Title: PH domain-containing protein (FERMT2) in Gallus gallus

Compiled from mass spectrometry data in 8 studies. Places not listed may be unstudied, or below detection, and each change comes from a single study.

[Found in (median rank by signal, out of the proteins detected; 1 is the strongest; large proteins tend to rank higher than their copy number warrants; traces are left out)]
- embryonic fibroblasts  rank 180 of 2300 (1 study)
- bursa of Fabricius (Gallus gallus with Reticuloendotheliosis virus)  rank 570 of 5600 (1 study)
- chondrogenic micromass culture  rank 980 of 5900 (1 study)
- midbrain  rank 1200 of 5800 (1 study)
- skeletal muscle  rank 610 of 1000 (1 study)
- liver  rank 1100 of 3300 (2 studies, 730 to 1500)
- brain  rank 1800 of 6300 (1 study)

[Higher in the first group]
- day 15 vs day 1 of chondrogenic culture, in chondrogenic micromass cultures from chicken embryonic limb bud chondroprogenitor cells: 2.4x (n=3)
- day 6 vs day 1 of chondrogenic culture, in chondrogenic micromass cultures from chicken embryonic limb bud chondroprogenitor cells: 2.8x (n=3)

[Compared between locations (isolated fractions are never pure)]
- migrasomes (collagen) vs cell body, in Gallus gallus embryo cells: 1.6x higher (n=3)